Ctsa, Lysosomal protective protein in Mus musculus (entries 1 to 246 of 493)

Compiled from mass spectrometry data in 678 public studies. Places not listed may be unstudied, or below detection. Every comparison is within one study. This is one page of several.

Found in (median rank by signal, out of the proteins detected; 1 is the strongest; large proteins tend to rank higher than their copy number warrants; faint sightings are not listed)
• bone marrow-derived dendritic cells (Mus musculus with Murine coronavirus) | no. 68 of 2600 (1 study)
• J774A.1 cells | no. 120 of 5900 (1 study)
• GT1-7 cells | no. 130 of 3700 (1 study)
• cultured microglia | no. 190 of 7000 (1 study)
• preosteoclasts | no. 190 of 5600 (1 study)
• reprogrammed hepatocytes | no. 160 of 3800 (1 study)
• splenic red pulp macrophages | no. 220 of 6400 (1 study)
• liver sinusoidal endothelial cells | no. 240 of 6500 (1 study)
• urine | no. 67 of 500 (8 studies, middle half 47 to 90)
• macrophages | no. 220 of 5500 (2 studies, 200 to 240)
• immortalized bone marrow-derived macrophages | no. 200 of 4400 (5 studies, 85 to 390)
• MIN6 cells | no. 230 of 5600 (2 studies, 75 to 380)
• bone marrow-derived dendritic cells | no. 190 of 2900 (2 studies, 39 to 340)
• BMA3.1A7 cells | no. 260 of 5500 (1 study)
• Hoxb8-derived macrophages | no. 240 of 4300 (1 study)
• osteoclasts | no. 220 of 3400 (1 study)
• spinal cord macrophages | no. 380 of 8400 (1 study)
• BV-2 cells | no. 330 of 6000 (5 studies, 110 to 1100)
• bone marrow-derived macrophages | no. 260 of 3600 (13 studies, middle half 130 to 340)
• immortalized macrophages | no. 260 of 3400 (2 studies, 240 to 270)
• dorsal root ganglion macrophages | no. 200 of 1900 (1 study)
• pancreatic cancer cells | no. 400 of 7100 (1 study)
• calvarial osteoblasts | no. 360 of 4800 (1 study)
• paw skin | no. 450 of 6900 (2 studies, 250 to 650)
• RAW264.7 cells | no. 340 of 3800 (6 studies, 76 to 890)
• IMG microglial cells | no. 500 of 7700 (2 studies, 450 to 540)
• 3T3-L1 adipocytes | no. 310 of 3000 (1 study)
• gonadal white adipocytes | no. 490 of 7600 (1 study)
• cerebrospinal fluid | no. 180 of 900 (8 studies, middle half 160 to 220)
• bone marrow-derived macrophages (Mus musculus with Mycobacterium avium) | no. 280 of 2100 (1 study)
• peritoneal macrophages | no. 540 of 6800 (1 study)
• γδT17 cells | no. 510 of 6100 (1 study)
• alveolar macrophages | no. 420 of 4000 (1 study)
• bone marrow inflammatory monocytes | no. 550 of 6700 (1 study)
• microglia | no. 520 of 5600 (10 studies, middle half 380 to 840)
• kidney (Mus musculus with Mouse kidney parvovirus) | no. 330 of 2100 (1 study)
• N9 microglia | no. 600 of 6300 (1 study)
• AML cells | no. 570 of 5600 (1 study)
• peritoneal exudate cells | no. 530 of 4700 (1 study)
• kidney cortex | no. 320 of 1700 (1 study)
• liver endothelial cells | no. 520 of 4100 (1 study)
• intestine | no. 730 of 7600 (3 studies, 340 to 1700)
• mast cells | no. 710 of 6600 (1 study)
• PMJ2-R cells | no. 180 of 370 (1 study)
• skin fibroblasts | no. 680 of 5400 (1 study)
• pancreatic ductal adenocarcinoma xenograft (Homo sapiens with Mus musculus) | no. 500 of 2800 (1 study)
• bone marrow | no. 640 of 4400 (4 studies, 450 to 1000)
• peritoneal mast cells | no. 680 of 4700 (1 study)
• cortico-hippocampal neurons | no. 620 of 3800 (1 study)
• distal colon | no. 780 of 6000 (1 study)
• pericytes | no. 730 of 5000 (1 study)
• Hoxb8-derived neutrophils | no. 660 of 3900 (1 study)
• saliva | no. 550 of 2700 (1 study)
• hepatocytes | no. 860 of 6600 (3 studies, 380 to 1600)
• pancreatic beta cells | no. 560 of 2700 (2 studies, 270 to 840)
• iKras PDAC cells | no. 780 of 5100 (1 study)
• bone marrow monocytes | no. 700 of 4100 (1 study)
• ileum | no. 880 of 6100 (1 study)
• spleen | no. 900 of 6300 (12 studies, middle half 650 to 1500)
• pancreatic islets | no. 870 of 5900 (5 studies, 460 to 1900)
• Paneth cells (Mus musculus with Salmonella enterica) | no. 790 of 4600 (1 study)
• primary hepatocytes | no. 820 of 4900 (2 studies, 700 to 940)
• MEF cells | no. 850 of 5100 (1 study)
• proximal colon | no. 940 of 5900 (1 study)
• epididymal white adipose tissue | no. 840 of 4800 (5 studies, 180 to 1600)
• Paneth cells | no. 830 of 4600 (1 study)
• Y1 cells | no. 720 of 3400 (1 study)
• thymus | no. 1100 of 7800 (3 studies, 870 to 3000)
• EpH4 cells | no. 530 of 1800 (1 study)
• kidney | no. 840 of 4600 (28 studies, middle half 630 to 1300)
• blood serum | no. 390 of 950 (2 studies, 290 to 490)
• hematopoietic stem cells | no. 920 of 5100 (2 studies, 790 to 1000)
• blood plasma | no. 370 of 840 (8 studies, middle half 270 to 470)
• cortical astrocytes | no. 800 of 3900 (2 studies, 640 to 960)
• blood myeloid cells | no. 1000 of 6000 (1 study)
• lineage-negative bone marrow cells | no. 820 of 4000 (1 study)
• blastocyst | no. 860 of 4300 (4 studies, 750 to 960)
• primary myoblasts | no. 940 of 5000 (2 studies, 820 to 1100)
• spleen T cells | no. 780 of 3300 (1 study)
• Th17 cells | no. 1000 of 6000 (1 study)
• monocytic MDSCs | no. 580 of 1900 (1 study)
• skin | no. 700 of 2600 (4 studies, 670 to 830)
• kidney medullary cells | no. 900 of 4200 (1 study)
• liver-recruited macrophages | no. 950 of 4600 (1 study)
• intestinal epithelial cells | no. 1200 of 7300 (1 study)
• trachea | no. 490 of 1100 (1 study)
• embryonic fibroblasts | no. 1000 of 5000 (25 studies, middle half 760 to 1400)
• C2C12 myotubes | no. 900 of 3700 (4 studies, 410 to 2200)
• small intestine epithelium | no. 960 of 4200 (2 studies, 620 to 1300)
• mIMCD-3 cells | no. 1100 of 5100 (2 studies, 560 to 1500)
• orthotopic ovarian tumor | no. 460 of 930 (1 study)
• neural stem cells | no. 950 of 4000 (3 studies, 910 to 3700)
• hepatoma cells | no. 1400 of 8600 (1 study)
• lymph node fibroblastic reticular cells | no. 800 of 2800 (1 study)
• back skin | no. 930 of 3600 (1 study)
• ovary | no. 1300 of 6900 (2 studies, 960 to 1600)
• gonadal white adipose tissue | no. 500 of 1000 (1 study)
• tear fluid | no. 570 of 1300 (2 studies, 450 to 680)
• podocytes | no. 1200 of 5500 (2 studies, 240 to 2100)
• astrocytes | no. 1300 of 6800 (2 studies, 1100 to 1500)
• NIH-3T3 cells | no. 1000 of 4300 (9 studies, middle half 750 to 1400)
• lung fibroblasts | no. 1300 of 7100 (1 study)
• lung tumor | no. 1200 of 5000 (2 studies, 590 to 1700)
• C2C12 cells | no. 1300 of 6100 (2 studies, 1200 to 1300)
• morula | no. 1100 of 4300 (2 studies)
• pulmonary artery smooth muscle cells | no. 780 of 2200 (1 study)
• Hoxb8 progenitor cells | no. 1200 of 4800 (1 study)
• colon (Mus musculus with Citrobacter rodentium) | no. 1200 of 4700 (1 study)
• RAW264.7 cells (Mus musculus with Streptococcus suis) | no. 900 of 2800 (1 study)
• subcutaneous adipose tissue | no. 1300 of 6200 (2 studies, 810 to 1900)
• neuroblastoma tumor | no. 1600 of 8200 (2 studies, 980 to 2200)
• cardiomyocytes | no. 1300 of 5800 (2 studies, 930 to 1700)
• hematopoietic progenitor cells | no. 1400 of 6600 (1 study)
• marginal zone B cells | no. 1200 of 4900 (1 study)
• splenic marginal zone B cells | no. 1200 of 4900 (1 study)
• fibroblasts | no. 1400 of 6400 (2 studies, 680 to 2200)
• stomach | no. 1600 of 7700 (3 studies, 1500 to 2400)
• natural killer cells | no. 1200 of 4600 (1 study)
• jejunum | no. 1300 of 5400 (3 studies, 360 to 2700)
• liver | no. 1200 of 4800 (87 studies, middle half 990 to 1500)
• alveolar type 2 cells | no. 1100 of 3700 (1 study)
• intestinal crypts | no. 1200 of 4100 (1 study)
• cecum | no. 1200 of 4200 (1 study)
• calvaria | no. 1200 of 4600 (1 study)
• bEnd.3 cells | no. 1400 of 5300 (2 studies, 1200 to 1500)
• forearm bone | no. 1500 of 6400 (1 study)
• visceral adipose tissue | no. 1500 of 6300 (2 studies, 1400 to 1600)
• small cell lung cancer cells | no. 1400 of 5700 (1 study)
• lung neutrophils | no. 1200 of 4000 (2 studies, 770 to 1600)
• blood progenitor cells | no. 1700 of 8300 (1 study)
• CD8+ T cells | no. 1600 of 6700 (12 studies, middle half 1100 to 2200)
• dorsal root ganglion | no. 1800 of 8800 (2 studies, 1600 to 2000)
• large intestine | no. 1700 of 7300 (1 study)
• femur | no. 1600 of 6200 (1 study)
• Hepa 1-6 cells | no. 1700 of 7800 (1 study)
• pelvis | no. 1500 of 6100 (1 study)
• bone marrow neutrophils | no. 1200 of 3700 (4 studies, 560 to 2400)
• spinal cord stem cell cultures | no. 1400 of 4900 (1 study)
• pancreas | no. 1700 of 7400 (2 studies, 750 to 2700)
• colon | no. 1200 of 3400 (11 studies, middle half 1100 to 1800)
• splenic CD4+ T cells | no. 830 of 1700 (1 study)
• Neuro-2a cells | no. 1700 of 6900 (3 studies, 1300 to 2600)
• colon epithelial cells | no. 1400 of 4700 (5 studies, 640 to 3200)
• hypothalamus | no. 1700 of 6700 (4 studies, 1100 to 2000)
• cortex | no. 1500 of 5400 (2 studies, 870 to 2100)
• glomeruli | no. 2000 of 9700 (1 study)
• B16 cells | no. 1500 of 5600 (1 study)
• Hoxb8-FL cells | no. 1000 of 2600 (1 study)
• lung | no. 1600 of 6000 (16 studies, middle half 1200 to 2400)
• MutuDC cells | no. 1700 of 6400 (1 study)
• kidney tubules | no. 1600 of 6100 (2 studies, 1600 to 1700)
• bronchoalveolar lavage fluid | no. 940 of 1900 (2 studies, 380 to 1500)
• AML12 cells | no. 1400 of 4100 (3 studies, 1000 to 2300)
• sciatic nerve | no. 1800 of 6400 (5 studies, 1700 to 2600)
• colon enterocytes | no. 860 of 1500 (1 study)
• KP-1 cells | no. 1300 of 3600 (1 study)
• rectus femoris muscle | no. 1100 of 2700 (1 study)
• pluripotent stem cells | no. 1900 of 7000 (1 study)
• NCU10K cells | no. 1300 of 3600 (1 study)
• embryo | no. 1700 of 5700 (1 study)
• CD4+ T cells | no. 1900 of 7100 (7 studies, 1000 to 2600)
• LM3 cells | no. 1700 of 5800 (1 study)
• aorta | no. 1500 of 4000 (4 studies, 430 to 2300)
• blood basophils | no. 1400 of 3700 (1 study)
• thoracic aorta | no. 2100 of 7900 (1 study)
• cochlea | no. 840 of 1300 (1 study)
• cortical cultures | no. 1500 of 4200 (1 study)
• leukemia stem cells | no. 1800 of 6100 (2 studies, 1100 to 2500)
• cytotoxic T cells | no. 1900 of 6600 (5 studies, 670 to 2100)
• C2C12 myoblasts | no. 1000 of 1700 (1 study)
• intestinal organoids | no. 1600 of 4600 (3 studies, 950 to 1700)
• MPC3 cells | no. 1200 of 2500 (1 study)
• naive CD4+ T cells | no. 1300 of 3100 (1 study)
• granulosa cells | no. 1400 of 3200 (1 study)
• spermatogonia | no. 2100 of 7300 (1 study)
• CLU177 cells | no. 1600 of 4100 (1 study)
• gonadal adipose tissue | no. 2000 of 6400 (1 study)
• renal proximal tubule cells | no. 1100 of 2000 (1 study)
• brain endothelial cells | no. 1600 of 4300 (5 studies, 940 to 1700)
• colon epithelium (Mus musculus with Citrobacter rodentium) | no. 2000 of 6300 (1 study)
• NSC-34 cells | no. 2000 of 6300 (1 study)
• forepaw | no. 1500 of 3500 (1 study)
• cardiac endothelial cells | no. 1200 of 2100 (1 study)
• subcutaneous white adipose tissue | no. 2000 of 6100 (3 studies, 1700 to 2000)
• cultured hippocampal neurons | no. 1700 of 4400 (1 study)
• oocytes and preimplantation embryos | no. 1300 of 2600 (1 study)
• T cells | no. 2000 of 6100 (3 studies, 1400 to 2300)
• colon absorptive progenitor cells | no. 1100 of 1600 (1 study)
• suprachiasmatic nucleus | no. 1000 of 1500 (1 study)
• muscle stem cells | no. 2000 of 5900 (2 studies, 1400 to 2700)
• KPK cells | no. 1600 of 3700 (1 study)
• prostate | no. 1500 of 3100 (2 studies)
• primary neurons | no. 2600 of 9200 (1 study)
• kidney glomerulus | no. 2500 of 8800 (1 study)
• synovial fluid | no. 1200 of 2000 (1 study)
• glomerulus | no. 2100 of 6100 (3 studies, 2000 to 2800)
• B cells | no. 2100 of 6000 (3 studies, 2000 to 5000)
• cancer-associated fibroblasts | no. 2100 of 5500 (1 study)
• Ba/F3 cells | no. 2000 of 4900 (3 studies, 1500 to 2300)
• cortical cultures (Mus musculus with Human alphaherpesvirus 1) | no. 1800 of 4100 (1 study)
• sublingual gland | no. 1700 of 3900 (1 study)
• lung tumor-derived cells | no. 1200 of 1800 (1 study)
• cerebral cortex | no. 2300 of 6800 (7 studies, 1500 to 3100)
• aortic arch | no. 1200 of 1700 (1 study)
• forebrain | no. 2500 of 7600 (1 study)
• naive CD8+ T cells | no. 2000 of 4700 (2 studies, 1900 to 2100)
• embryonic stem cells | no. 2100 of 4900 (18 studies, middle half 1600 to 2700)
• spermatocytes | no. 2500 of 7000 (1 study)
• tenocytes | no. 2300 of 6200 (1 study)
• skeletal muscle | no. 2000 of 4600 (5 studies, 1200 to 2600)
• T-cell blasts | no. 1900 of 4100 (1 study)
• fetal liver HSPCs | no. 1800 of 3800 (1 study)
• pancreatic epithelial cells | no. 2200 of 5400 (1 study)
• ML-1 cells | no. 2500 of 7000 (1 study)
• hippocampal CA pyramidal cell layer | no. 1900 of 3800 (1 study)
• small intestine | no. 2400 of 6000 (2 studies, 1900 to 2800)
• lung adenocarcinoma cells | no. 2300 of 5500 (1 study)
• heart | no. 2000 of 4300 (20 studies, middle half 1700 to 2500)
• B16-F10 cells | no. 2600 of 7400 (1 study)
• cardiac outflow tract | no. 2400 of 6200 (1 study)
• adipose tissue | no. 2500 of 6500 (1 study)
• bone marrow pro/pre-B cells | no. 2000 of 4200 (1 study)
• brown adipose tissue | no. 2400 of 5600 (6 studies, 1400 to 3000)
• spinal cord neural stem cells | no. 2300 of 5400 (1 study)
• somites | no. 2800 of 7500 (1 study)
• CGR8 cells | no. 2500 of 6000 (1 study)
• posterior presomitic mesoderm | no. 2700 of 7400 (1 study)
• heart left ventricle | no. 2200 of 4600 (2 studies, 1900 to 2500)
• left atrium | no. 2300 of 5300 (2 studies, 1900 to 2800)
• heart infarct border zone | no. 1700 of 2900 (1 study)
• diaphragm | no. 2500 of 6100 (1 study)
• MH22a cells | no. 2600 of 6300 (1 study)
• quadriceps muscle | no. 2200 of 4700 (2 studies, 1900 to 2600)
• lymph node T cells | no. 2700 of 7000 (1 study)
• lens | no. 1800 of 3100 (2 studies, 1400 to 2200)
• mini-oocytes | no. 2600 of 6000 (1 study)
• testis | no. 2500 of 5900 (7 studies, 1900 to 4000)
• mammary xenograft tumor (Homo sapiens with Mus musculus) | no. 3000 of 8100 (1 study)
• right atrium | no. 2500 of 5500 (2 studies, 2000 to 3000)
• anterior presomitic mesoderm | no. 2900 of 7500 (1 study)
• mixed forebrain culture | no. 1900 of 3300 (1 study)
• neural progenitor cells | no. 2300 of 4600 (2 studies, 1600 to 3000)
• left ventricle | no. 2400 of 4900 (4 studies, 1900 to 2900)
• gastrocnemius muscle | no. 2100 of 3800 (4 studies, 1700 to 2500)
• submandibular gland | no. 2100 of 3900 (1 study)
• soleus muscle | no. 2200 of 3900 (2 studies, 1600 to 2800)